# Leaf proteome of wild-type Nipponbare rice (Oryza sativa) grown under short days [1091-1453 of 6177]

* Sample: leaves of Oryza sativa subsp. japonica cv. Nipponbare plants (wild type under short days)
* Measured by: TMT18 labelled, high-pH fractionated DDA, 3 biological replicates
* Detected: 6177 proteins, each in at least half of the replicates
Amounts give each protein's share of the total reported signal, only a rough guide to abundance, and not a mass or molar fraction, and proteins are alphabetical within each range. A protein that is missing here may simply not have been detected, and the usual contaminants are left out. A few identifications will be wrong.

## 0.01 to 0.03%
ACA10 (Calcium-transporting ATPase 10, plasma membrane-type) [Q2QMX9]; AGO1A (Protein argonaute 1A) [Q6EU14]; AGO1B (Protein argonaute 1B) [Q7XSA2]; API5 (Apoptosis inhibitor 5-like protein API5) [Q6Z6S1]; APR1 (Probable 5'-adenylylsulfate reductase 1, chloroplastic) [Q6Z4A7]; ARP4 (Actin-related protein 4) [Q6ZJW9]; ASR5 (Abscisic stress-ripening protein 5) [Q53JF7]; BADH2 (Betaine aldehyde dehydrogenase 2) [Q84LK3]; BGLU8 (Beta-glucosidase 8) [Q75I94]; CAD3 (Probable cinnamyl alcohol dehydrogenase 3) [Q337Y2]; CAD8B (Probable cinnamyl alcohol dehydrogenase 8B) [Q6ERW9]; CARA (Carbamoyl phosphate synthase small chain, chloroplastic) [Q6YV23]; CHI (Chalcone--flavanone isomerase) [Q84T92]; CLPD2 (Chaperone protein ClpD2, chloroplastic) [Q7XL03]; COMT (Flavone 3'-O-methyltransferase 1) [Q6ZD89]; CPK19 (Calcium-dependent protein kinase 19) [P53683]; CPK28 (Calcium-dependent protein kinase 28) [Q2QX45]; CPS2 (Ent-copalyl diphosphate synthase 2, chloroplastic) [Q6Z5I0]; CUL1 (Cullin-1) [Q5ZC88]; CYP71Z6 (Ent-isokaurene C2/C3-hydroxylase) [A3A871]; D2HGDH (Probable D-2-hydroxyglutarate dehydrogenase, mitochondrial) [Q7XI14]; DAPB1 (Probable 4-hydroxy-tetrahydrodipicolinate reductase 1, chloroplastic) [Q67W29]; DAPF (Diaminopimelate epimerase, chloroplastic) [Q2QNF7]; dip3 (DIP3) [Q5WMX0]; DPE1 (4-alpha-glucanotransferase DPE1, chloroplastic/amyloplastic) [Q8LI30]; DVR (Divinyl chlorophyllide a 8-vinyl-reductase, chloroplastic) [Q10LH0]; FTSH8 (ATP-dependent zinc metalloprotease FTSH 8, mitochondrial) [Q0DHL4]; GLO4 (Peroxisomal (S)-2-hydroxy-acid oxidase GLO4) [Q8H3I4].
HCF101 (Fe-S cluster assembly factor HCF101, chloroplastic) [Q0JJS8]; HXK5 (Hexokinase-5) [Q5W676]; HXK6 (Hexokinase-6) [Q8LQ68]; LOC_Os03g02960 (Nascent polypeptide-associated complex alpha subunit, putative, expressed) [Q8LMR3]; LOC_Os03g09020 (Os03g0189600 protein) [Q10QN9]; LOC_Os03g10060 (Chloroplast 30S ribosomal protein S10, putative, expressed) [Q10QH0]; LOC_Os03g11120 (methionine--tRNA ligase) [Q10Q53]; LOC_Os03g11200 (Os03g0210400 protein) [Q10Q44]; LOC_Os03g11530 (Purple acid phosphatase) [Q10Q09]; LOC_Os03g17010 (Os03g0278300 protein) [Q10N90]; LOC_Os03g17600 (Os03g0284600 protein) [Q10N28]; LOC_Os03g18310 (6-phosphofructo-2-kinase family protein, expressed) [Q10MV5]; LOC_Os03g20300 (Glucose-6-phosphate 1-dehydrogenase) [Q10M94]; LOC_Os03g21460 (Hydroxyacylglutathione hydrolase, putative, expressed) [Q10LW8]; LOC_Os03g21720 (Os03g0335300 protein) [Q10LT8]; LOC_Os03g21940 (Ribosomal protein L19) [Q10LR6]; LOC_Os03g22380 (Os03g0344100 protein) [Q10LL5]; LOC_Os03g22430 (ATP-dependent Clp protease proteolytic subunit) [Q10LK7]; LOC_Os03g24860 (Os03g0363500 protein) [Q10L06]; LOC_Os03g25970 (KH domain-containing protein, putative, expressed) [Q10KN9]; LOC_Os03g26460 (Co-chaperone protein p23) [Q75M67]; LOC_Os03g31400 (Os03g0427900 protein) [Q75I67]; LOC_Os03g38260 (Ribosomal protein L19) [Q84NX8]; LOC_Os03g40830 (Cucumisin-like serine protease, putative, expressed) [Q75I27]; LOC_Os03g44620 (DNAJ-like protein) [Q84PD0]; LOC_Os03g46770 (Os03g0670700 protein) [Q10FE7]; LOC_Os03g48850 (valine--tRNA ligase) [Q851K9]; LOC_Os03g52010 (Lecithin:cholesterol acyltransferase family protein, expressed) [Q10DG8].
LOC_Os03g56800 (Inosine-5'-monophosphate dehydrogenase) [Q10CU7]; LOC_Os03g60400 (40S ribosomal protein S23, putative, expressed) [Q8L4F2]; LOC_Os03g60870 (Os03g0823700 protein) [Q852B4]; LOC_Os03g61710 (Galactokinase, putative, expressed) [Q7Y152]; LOC_Os03g62600 (Os03g0843100 protein) [Q75LE2]; LOC_Os03g62630 (Os03g0843400 protein) [Q75LD8]; LOC_Os03g62780 (Os03g0844900 protein) [Q75LC0]; LOC_Os03g64400 (Expressed protein) [Q10A81]; LOC_Os10g02630 (Os10g0115600 protein) [Q33BE1]; LOC_Os10g05730 (Armadillo/beta-catenin-like repeat family protein, expressed) [Q33B25]; LOC_Os10g10990 (Transcription initiation factor IIF subunit alpha) [Q53QT1]; LOC_Os10g23120 (NAD(P)H-hydrate epimerase) [Q338Z4]; LOC_Os10g26050 (methionine--tRNA ligase) [Q338J4]; LOC_Os10g31950 (3-ketoacyl-CoA thiolase 2, peroxisomal, putative, expressed) [Q94LR9]; LOC_Os10g32300 (Os10g0460900 protein) [Q337M8]; LOC_Os10g34930 (Os10g0491000 protein) [Q9FWU4]; LOC_Os10g39930 (Cytochrome P450 family protein, expressed) [Q336V3]; LOC_Os10g41410 (Nucleoside diphosphate kinase) [Q7XC37]; LOC_Os10g41820 (Dynamin-related protein 1C, putative, expressed) [Q7XBZ9]; LOC_Os10g42100 (Pyruvate kinase) [Q8S7N6]; LOC_Os11g05562 (40S ribosomal protein S25) [Q53QG2]; LOC_Os11g08300 (Aldehyde dehydrogenase) [Q53NG8]; LOC_Os11g30410 (Os11g0497000 protein) [Q2R3X8]; LOC_Os11g43250 (Leucine Rich Repeat family protein, expressed) [Q2R0A3]; LOC_Os12g07190 (CBS domain-containing protein, putative, expressed) [Q2QX49]; LOC_Os12g08830 (Os12g0190200 protein) [Q2QWM6]; LOC_Os12g16410 (Isoflavone reductase, putative, expressed) [Q2QUF6]; LOC_Os12g21890 (Os12g0407500 protein) [Q2QT46].
LOC_Os12g23200 (PSI subunit V) [Q2QSR5]; LOC_Os12g36850 (Os12g0555200 protein) [Q2QNT0]; LOC_Os12g36880 (Os12g0555500 protein) [Q2QNS7]; LOC_Os12g38760 (Purple acid phosphatase) [Q2QN73]; LOC_Os12g43520 (CbbY protein, putative, expressed) [Q2QLS0]; MTK1 (Methylthioribose kinase 1) [Q7XR61]; MTK2 (Methylthioribose kinase 2) [Q7XR60]; NCED1 (9-cis-epoxycarotenoid dioxygenase NCED1, chloroplastic) [Q6YVJ0]; ndhI (NAD(P)H-quinone oxidoreductase subunit I, chloroplastic) [P0C386]; ndhK (NAD(P)H-quinone oxidoreductase subunit K, chloroplastic) [P0C343]; ndhM (NAD(P)H-quinone oxidoreductase subunit M, chloroplastic) [Q7FB12]; NMCP1B (Nuclear matrix constituent protein 1b) [Q0JJ05]; OEP24 (Outer envelope pore protein 24, chloroplastic) [Q75IQ4]; OPR11 (Putative 12-oxophytodienoate reductase 11) [B9FSC8]; Os01g0101200 (Os01g0101200 protein) [B7EWK0]; Os01g0106400 (Os01g0106400 protein) [Q9FTN5]; Os01g0109700 (Os01g0109700 protein) [Q0JRB9]; Os01g0121700 (Os01g0121700 protein) [Q9ARU4]; Os01g0128400 (Os01g0128400 protein) [Q0JR02]; Os01g0153400 (Os01g0153400 protein) [Q0JQL0]; Os01g0155400 (Os01g0155400 protein) [A0A0P0UYD8]; Os01g0173100 (Os01g0173100 protein) [Q94E63]; Os01g0177200 (Ubiquitin carboxyl-terminal hydrolase) [Q0JQ79]; Os01g0196600 (Os01g0196600 protein) [Q0JPW9]; Os01g0197200 (DEAD-box ATP-dependent RNA helicase 20) [Q5QMN3]; Os01g0210600 (Os01g0210600 protein) [Q9LE07]; Os01g0227300 (Os01g0227300 protein) [Q5N7Z9]; Os01g0238600 (Os01g0238600 protein) [Q9FTU2].
Os01g0250900 (5'-nucleotidase, cytosolic II-like) [Q5NBD6]; Os01g0255000 (Os01g0255000 protein) [Q9S7P1]; Os01g0276700 (Pyruvate kinase) [Q5NBQ0]; Os01g0281400 (Coatomer subunit beta-2) [Q0JNK5]; Os01g0321300 (chloroplast protein-transporting ATPase) [A0A0P0V242]; Os01g0337900 (Dihydrolipoyl dehydrogenase) [Q94CN9]; Os01g0500900 (Tyrosine--tRNA ligase) [Q943W5]; Os01g0549400 (DEAD-box ATP-dependent RNA helicase 40) [Q5JKF2]; Os01g0552300 (Probable protein phosphatase 2C 5) [Q5JKN1]; Os01g0587000 (Probable V-type proton ATPase subunit d) [Q8RU33]; Os01g0607900 (Os01g0607900 protein) [Q5ZBN0]; Os01g0653800 (Os01g0653800 protein) [Q5VPC8]; Os01g0710000 (Os01g0710000 protein) [Q5NAI9]; Os01g0713200 (Beta-1,3-glucanase) [Q7F354]; Os01g0720300 (Os01g0720300 protein) [B9EZ64]; Os01g0721900 (Os01g0721900 protein) [Q8W0D1]; Os01g0734800 (Glycosyltransferase) [Q942C4]; Os01g0739400 (Os01g0739400 protein) [A0A0P0V805]; Os01g0749200 (Os01g0749200 protein) [Q94J17]; Os01g0764900 (Os01g0764900 protein) [B9ET62]; Os01g0805300 (Os01g0805300 protein) [Q5VQX1]; Os01g0829800 (Malate dehydrogenase) [Q5QLS8]; Os01g0862300 (Os01g0862300 protein) [Q5N7G9]; Os01g0871300 (Os01g0871300 protein) [Q5N9Z8]; Os01g0887700 (PHD finger protein ALFIN-LIKE 6) [Q7F2Z1]; Os01g0927900 (aspartate kinase) [Q5JK18]; Os02g0100300 (Os02g0100300 protein) [A0A0P0VDP5]; Os02g0120900 (methenyltetrahydrofolate cyclohydrolase) [Q0E4G1].
Os02g0125100 (3-isopropylmalate dehydratase) [Q6Z702]; Os02g0137200 (Os02g0137200 protein) [Q0E446]; Os02g0139700 (Cycloartenol synthase) [Q6Z2X6]; Os02g0162500 (Os02g0162500 protein) [Q6H7T1]; Os02g0169900 (Inositol-1-monophosphatase) [Q6H6B9]; Os02g0177800 (Os02g0177800 protein) [Q6ETN1]; Os02g0208100 (ADP,ATP carrier protein) [Q6H8E4]; Os02g0228300 (Os02g0228300 protein) [Q6H5Y1]; Os02g0236000 (Aspartate aminotransferase) [Q6EUS6]; Os02g0245000 (Os02g0245000 protein) [A0A0P0VGY6]; Os02g0273100 (Os02g0273100 protein) [Q0E243]; Os02g0285300 (Os02g0285300 protein) [Q6K4S7]; Os02g0325100 (Os02g0325100 protein) [Q6Z875]; Os02g0332200 (T-complex protein 1 subunit delta) [Q6YUK5]; Os02g0557700 (Os02g0557700 protein) [Q0E0D3]; Os02g0586400 (Os02g0586400 protein) [Q6YY17]; Os02g0589400 (Glycosyltransferase) [Q6YY41]; Os02g0608400 (Mitochondrial proton/calcium exchanger protein) [Q6K1Y0]; Os02g0615800 (Os02g0615800 protein) [Q0DZJ2]; Os02g0634900 (Proteasome subunit alpha type) [Q6H852]; Os02g0670400 (Os02g0670400 protein) [Q6ESQ0]; Os02g0714600 (Ribose-phosphate pyrophosphokinase 4) [Q6ZFT5]; Os02g0720900 (Os02g0720900 protein) [Q6Z671]; Os02g0725200 (Os02g0725200 protein) [Q6Z5K4]; Os02g0738900 (dynamin GTPase) [Q0DXR0]; Os02g0741500 (Os02g0741500 protein) [Q6Z7R9]; Os02g0752200 (Os02g0752200 protein) [Q6ZGQ4]; Os02g0754300 (Os02g0754300 protein) [Q6Z6A0].
Os02g0754700 (histidine--tRNA ligase) [Q6Z695]; Os02g0779200 (Os02g0779200 protein) [Q0DX23]; Os02g0795300 (Os02g0795300 protein) [A0A0P0VQW4]; Os02g0805200 (Proliferating cell nuclear antigen) [P17070]; Os02g0805600 (Os02g0805600 protein) [Q6K840]; Os02g0833400 (Os02g0833400 protein) [Q6ESB6]; Os03g0117800 (Protein-ribulosamine 3-kinase, chloroplastic) [Q10SM2]; Os03g0141000 (Os03g0141000 protein) [A0A0P0VSV2]; Os03g0158200 (DEAD-box ATP-dependent RNA helicase 38) [Q10RI7]; Os03g0216600 (Probable glucan 1,3-alpha-glucosidase) [B9F676]; Os03g0227000 (Coatomer subunit gamma-1) [Q8H852]; Os03g0337600 (Uroporphyrinogen decarboxylase 2, chloroplastic) [Q10LR9]; Os03g0565500 (Elongation factor G, mitochondrial) [Q9FE64]; Os03g0686300 (Os03g0686300 protein) [A0A0P0W1J8]; Os03g0704100 (Os03g0704100 protein) [A0A0P0W2S8]; Os03g0841900 (Os03g0841900 protein) [A0A0P0W5A9]; Os04g0103200 (Eukaryotic translation initiation factor 3 subunit M) [Q0JFH5]; Os04g0121100 (Os04g0121100 protein) [Q7XT44]; Os04g0167800 (Os04g0167800 protein) [Q7X8G7]; Os04g0348300 (Os04g0348300 protein) [A0A0P0W9C3]; Os04g0403500 (Os04g0403500 protein) [Q7XVF8]; Os04g0421900 (Exocyst complex component SEC5) [Q0JD86]; Os04g0457500 (Glutathione hydrolase) [A0A0P0WAX0]; Os04g0518100 (Phenylalanine ammonia-lyase) [Q7X720]; Os04g0565400 (Glycosyltransferase) [Q0JAZ9]; Os04g0636900 (Os04g0636900 protein) [Q0J9Q1]; Os04g0650000 (Oryzain alpha chain) [P25776]; Os04g0650800 (D-3-phosphoglycerate dehydrogenase) [Q7XMP6].
Os04g0665800 (Os04g0665800 protein) [Q84P62]; Os04g0683900 (AT-hook motif nuclear-localized protein) [Q0J8W7]; Os04g0688100 (Peroxidase) [Q7XSV2]; Os05g0101400 (Os05g0101400 protein) [Q9FW34]; Os05g0104800 (Eukaryotic translation initiation factor 3 subunit F) [Q75M19]; Os05g0105000 (methionine S-methyltransferase) [Q75M18]; Os05g0105100 (Os05g0105100 protein) [Q75M17]; Os05g0157200 (Os05g0157200 protein) [Q75M01]; Os05g0182100 (Os05g0182100 protein) [Q5KQJ2]; Os05g0182800 (glutamine--tRNA ligase) [Q0DK87]; Os05g0209600 (Os05g0209600 protein) [Q75IK4]; Os05g0227700 (Eukaryotic translation initiation factor 3 subunit L) [Q0DJU1]; Os05g0244500 (Os05g0244500 protein) [Q5W708]; Os05g0270200 (Os05g0270200 protein) [A0A0P0WK78]; Os05g0274900 (Ribosomal protein L15) [A0A0P0WK98]; Os05g0349500 (Os05g0349500 protein) [A0A0P0WL25]; Os05g0382900 (Annexin) [Q6L4C5]; Os05g0401100 (UPF0603 protein Os05g0401100, chloroplastic) [Q6ATY4]; Os05g0419100 (PHD finger protein ALFIN-LIKE 5) [Q60DW3]; Os05g0486700 (Os05g0486700 protein) [Q75KZ3]; Os05g0516600 (Os05g0516600 protein) [Q75IJ1]; Os05g0541900 (Os05g0541900 protein) [Q5TKP2]; Os05g0543700 (Os05g0543700 protein) [Q65X46]; Os05g0555600 (Glutamate synthase 2 [NADH], chloroplastic) [Q0DG35]; Os05g0559900 (Os05g0559900 protein) [Q6AT30]; Os05g0563050 (Os05g0563050 protein) [A0A0P0WQU7]; Os05g0575300 (Os05g0575300 protein) [Q0DFR3]; Os05g0592000 (Os05g0592000 protein) [Q6L4S2].
Os06g0112400 (Os06g0112400 protein) [Q5VRZ6]; Os06g0113900 (Os06g0113900 protein) [Q9LWT7]; Os06g0115500 (60S ribosomal protein L13) [Q9LWS2]; Os06g0130800 (Os06g0130800 protein) [Q9SNN5]; Os06g0141166 (NAD(+) diphosphatase) [Q5VSC2]; Os06g0167100 (AP-1 complex subunit gamma) [Q5WAB3]; Os06g0172800 (galactinol--sucrose galactosyltransferase) [A0A0P0WT49]; Os06g0191300 (Os06g0191300 protein) [Q69TJ8]; Os06g0196600 (3-oxoacyl-[acyl-carrier-protein] synthase) [Q69YA2]; Os06g0196900 (Chaperonin) [Q69Y99]; Os06g0232000 (Os06g0232000 protein) [Q7XXQ8]; Os06g0232200 (Os06g0232200 protein) [B9FSC3]; Os06g0476200 (phosphoglucomutase (alpha-D-glucose-1,6-bisphosphate-dependent)) [A0A0P0WWN5]; Os06g0531200 (Os06g0531200 protein) [Q5Z790]; Os06g0597900 (Os06g0597900 protein) [A0A0P0WYQ9]; Os06g0607800 (Os06g0607800 protein) [Q69Q32]; Os06g0623300 (Os06g0623300 protein) [Q69U05]; Os06g0653800 (Os06g0653800 protein) [Q67WC9]; Os06g0655100 (D-3-phosphoglycerate dehydrogenase) [A0A0P0WZL3]; Os06g0676700 (Os06g0676700 protein) [Q653V4]; Os06g0731800 (Clathrin light chain 2) [Q5Z402]; Os07g0158300 (Os07g0158300 protein) [A0A0P0X2H7]; Os07g0163500 (valine--tRNA ligase) [Q0D8F6]; Os07g0167100 (Glutamine-dependent NAD(+) synthetase) [Q0D8D4]; Os07g0181000 (Pyruvate kinase) [Q0D867]; Os07g0184800 (Os07g0184800 protein) [Q8H4Z0]; Os07g0195100 (Os07g0195100 protein) [Q0D7Z4]; Os07g0195400 (Phosphoacetylglucosamine mutase) [Q6ZDQ1].
Os07g0196200 (Os07g0196200 protein) [Q6ZDP0]; Os07g0227800 (Os07g0227800 protein) [A0A0N7KN57]; Os07g0271000 (Guanosine nucleotide diphosphate dissociation inhibitor) [Q8LIL4]; Os07g0275100 (Os07g0275100 protein) [A0A0P0X4M5]; Os07g0409700 (Os07g0409700 protein) [Q69V11]; Os07g0468100 (glutathione transferase) [Q69RL1]; Os07g0470700 (Os07g0470700 protein) [Q0D6K6]; Os07g0490400 (peptidylprolyl isomerase) [Q7XHR0]; Os07g0491900 (Os07g0491900 protein) [A0A0P0X6B3]; Os07g0507000 (Probable protein phosphatase 2C 62) [Q0D673]; Os07g0546600 (Os07g0546600 protein) [Q8GVY3]; Os07g0558200 (Os07g0558200 protein) [Q6Z413]; Os07g0558300 (Os07g0558300 protein) [Q0D5I5]; Os07g0561500 (Os07g0561500 protein) [Q6ZF50]; Os07g0565600 (peptidylprolyl isomerase) [Q7XIK0]; Os07g0601000 (Os07g0601000 protein) [A0A0N7KNT6]; Os07g0614500 (Elongation factor 1-delta 1) [Q40680]; Os07g0638100 (Os07g0638100 protein) [Q8GVH2]; Os07g0640200 (Xylulose kinase) [Q8GRU7]; Os07g0644300 (Os07g0644300 protein) [Q8LIB1]; Os07g0662500 (Elongation factor 1-beta) [P29545]; Os07g0664000 (Os07g0664000 protein) [A0A0P0XA14]; Os07g0673500 (Os07g0673500 protein) [Q0D3Q1]; Os07g0679300 (Alpha-galactosidase) [Q7XIV4]; Os07g0681000 (Os07g0681000 protein) [Q7XHW8]; Os07g0692900 (E1 ubiquitin-activating enzyme) [A0A0P0XAH7]; Os08g0103500 (Os08g0103500 protein) [Q69U53]; Os08g0127700 (Pre-mRNA-splicing factor SLU7) [Q6ZK48].
Os08g0135900 (Tryptophan synthase) [Q6YYB9]; Os08g0154300 (transaldolase) [Q0J7Y7]; Os08g0158500 (Os08g0158500 protein) [Q7EZD2]; Os08g0200300 (Photosystem II 10 kDa polypeptide, chloroplastic) [Q6ZBV1]; Os08g0224700 (26S proteasome non-ATPase regulatory subunit 1 homolog) [Q6Z921]; Os08g0308100 (Eukaryotic translation initiation factor 3 subunit I) [Q6YS69]; Os08g0355400 (Os08g0355400 protein) [Q6Z5Z5]; Os08g0401800 (Phospholipase D) [A0A0P0XFM1]; Os08g0407200 (Os08g0407200 protein) [Q6Z9X3]; Os08g0428800 (Os08g0428800 protein) [Q8H3M0]; Os08g0434300 (Malate dehydrogenase) [Q0J5H3]; Os08g0548900 (Proteasome subunit alpha type-7-A) [Q6YT00]; Os08g0550500 (Os08g0550500 protein) [Q6Z3I3]; Os08g0558900 (Os08g0558900 protein) [Q6YZI5]; Os08g0559200 (40S ribosomal protein S25) [Q6YZI2]; Os09g0261300 (Phosphoglycolate phosphatase) [Q6EP66]; Os09g0338400 (cysteine desulfurase) [Q6ERL4]; Os09g0394900 (Annexin) [Q6H450]; Os09g0422000 (Os09g0422000 protein) [Q69P55]; Os09g0491772 (Os09g0491772 protein) [B9G4B3]; Os09g0517000 (Os09g0517000 protein) [Q0J0C4]; Os09g0533100 (Pantothenate kinase 2) [Q0J035]; Os09g0556200 (Os09g0556200 protein) [A3C1D8]; Os09g0556500 (Cysteine--tRNA ligase CPS1 homolog, chloroplastic/mitochondrial) [Q0IZQ2]; Os10g0411700 (Os10g0411700 protein) [A0A0P0XU17]; Os10g0465800 (Os10g0465800 protein) [A0A0P0XW06]; Os10g0493600 (Alpha-galactosidase) [Q9FXT4]; Os10g0530500 (Os10g0530500 protein) [A0A0P0XX30].
Os11g0174000 (Coatomer subunit beta-1) [Q53PC7]; Os11g0175900 (Os11g0175900 protein) [Q0IU89]; Os11g0191400 (Probable NAD kinase 2, chloroplastic) [Q53NI2]; Os11g0275500 (Os11g0275500 protein) [Q53Q89]; Os11g0472000 (Zinc finger CCCH domain-containing protein 63) [Q2R4J4]; Os11g0599500 (DEAD-box ATP-dependent RNA helicase 52C) [Q2R1M8]; Os12g0489100 (Ubiquitin carboxyl-terminal hydrolase) [Q0INA3]; Os12g0541000 (Os12g0541000 protein) [B7FAH8]; Os12g0628600 (Thaumatin-like protein) [P31110]; Os12g0641500 (Os12g0641500 protein) [A0A0N7KUG0]; OSH45 (Homeobox protein knotted-1-like 13) [Q0J6N4]; OSJNBa0049B20.25 (Germin-like protein) [Q9XHW8]; OSL2 (Gamma-aminobutyrate transaminase 1, mitochondrial) [Q7XN11]; OsPBG1 (Proteasome subunit beta) [Q9LST4]; OsRPT2b (26S protease regulatory subunit 4, putative, expressed) [Q8W422]; P0024C06.105-1 (Os08g0296900 protein) [Q69QX2]; P0587F01.11 (Os05g0289400 protein) [Q75HS3]; P0618H09.20-1 (Os07g0675000 protein) [Q6ZDX3]; PAA1 (Proteasome subunit alpha type-6) [Q9LSU3]; PAP2 (Probable plastid-lipid-associated protein 2, chloroplastic) [Q6K439]; PDC2 (Pyruvate decarboxylase 2) [Q10MW3]; PDIL2-3 (Protein disulfide isomerase-like 2-3) [Q67UF5]; PDS (15-cis-phytoene desaturase, chloroplastic/chromoplastic) [Q0DUI8]; PEX11-5 (Peroxisomal membrane protein 11-5) [Q5VRJ8]; PFK (ATP-dependent 6-phosphofructokinase) [A0A0P0UZU8]; PFP-BETA (Pyrophosphate--fructose 6-phosphate 1-phosphotransferase subunit beta) [Q0DD75]; PHT1-1 (Inorganic phosphate transporter 1-1) [Q8H6H4]; PIP2-2 (Probable aquaporin PIP2-2) [Q6K215].
PMM (Phosphomannomutase) [Q7XPW5]; prx114 (Peroxidase) [Q7XIX0]; prx22 (Peroxidase) [Q94DM2]; PRXIIC (Peroxiredoxin-2C) [Q9FR35]; PRXIIE-2 (Peroxiredoxin-2E-2, chloroplastic) [Q7F8S5]; PURA1 (Adenylosuccinate synthetase 1, chloroplastic) [Q10R17]; RAP (Aspartic proteinase) [P42211]; RPL12-2 (Large ribosomal subunit protein bL12c) [O22386]; rpl2-A (Large ribosomal subunit protein uL2cz/uL2cy) [P0C497]; RPN2 (Dolichyl-diphosphooligosaccharide--protein glycosyltransferase subunit 2) [Q5N7W3]; rpoA (DNA-directed RNA polymerase subunit alpha) [P0C500]; rpoB (DNA-directed RNA polymerase subunit beta) [P0C503]; rpoC2 (DNA-directed RNA polymerase subunit beta'') [P0C509]; RPS20 (Small ribosomal subunit protein uS10) [P35686]; RSZ23 (Serine/arginine-rich splicing factor RSZ23) [Q6K9C3]; SAPK5 (Serine/threonine-protein kinase SAPK5) [Q7XKA8]; SBP (Os01g0916400 protein) [Q8RZW7]; SECY (Preprotein translocase subunit SECY, chloroplastic) [Q6ZG25]; SPS2 (Probable sucrose-phosphate synthase 2) [B7F7B9]; SPS3 (Probable sucrose-phosphate synthase 3) [Q67WN8]; SUS4 (Sucrose synthase 4) [Q10LP5]; SUS6 (Sucrose synthase 6) [Q6K973]; TBP1 (26S proteasome regulatory subunit 6A homolog) [P46465]; TCTP (Translationally-controlled tumor protein homolog) [P35681]; UAM2 (Probable inactive UDP-arabinopyranose mutase 2) [Q7FAY6]; VLN3 (Villin-3) [Q67U26]; VTE1 (Probable tocopherol cyclase, chloroplastic) [Q6K7V6].